SCO4352 (Oxidoreductase) in Streptomyces coelicolor

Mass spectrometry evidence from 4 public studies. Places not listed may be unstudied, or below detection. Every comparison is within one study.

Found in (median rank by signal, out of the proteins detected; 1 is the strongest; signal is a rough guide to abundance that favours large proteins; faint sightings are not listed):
  cultured cells: rank 420 of 1900 (4 studies, 210 to 1400)

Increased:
  41 h vs 29 h after inoculation (after vs before phosphate depletion), in mycelium of Streptomyces coelicolor M145 from batch fermentations: 1.6-fold (n=3)

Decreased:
  M1152 vs M145 at 33 h after inoculation, in mycelium of Streptomyces coelicolor M1152 from batch fermentations vs mycelium of Streptomyces coelicolor M145 from batch fermentations: 1.8-fold (n=3)
  strain 2H1I vs wild type, in Streptomyces coelicolor colonies grown on SFM agar: 1.6-fold (n=3)